## Plasmodium falciparum PF3D7_0813300 NPL domain-containing protein

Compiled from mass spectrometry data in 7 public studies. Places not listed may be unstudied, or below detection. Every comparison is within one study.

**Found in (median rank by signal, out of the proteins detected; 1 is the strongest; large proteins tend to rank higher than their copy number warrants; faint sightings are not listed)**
  cultured cells	#53 of 3500 (3 studies, 27 to 160)
  gametocytes	#63 of 4300 (1 study)
  asexual blood stage (Plasmodium falciparum with Homo sapiens)	#79 of 5900 (1 study)
  cultured cells (Plasmodium falciparum with Homo sapiens)	#96 of 2500 (1 study)
  stage V gametocytes	#420 of 2300 (1 study)

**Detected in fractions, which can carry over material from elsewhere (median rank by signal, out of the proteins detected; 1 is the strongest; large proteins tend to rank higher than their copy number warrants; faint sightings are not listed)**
  gametocytes, 35-45% sucrose fraction	#100 of 1700 (1 study)
  gametocytes, 25-35% sucrose fraction	#140 of 1600 (1 study)
  gametocytes, 45-60% sucrose fraction	#230 of 1700 (1 study)

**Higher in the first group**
  GID2 knockout vs wild type, in Plasmodium falciparum parasites in cultured human red blood cells, whole cell lysate: 1.8-fold (n=5)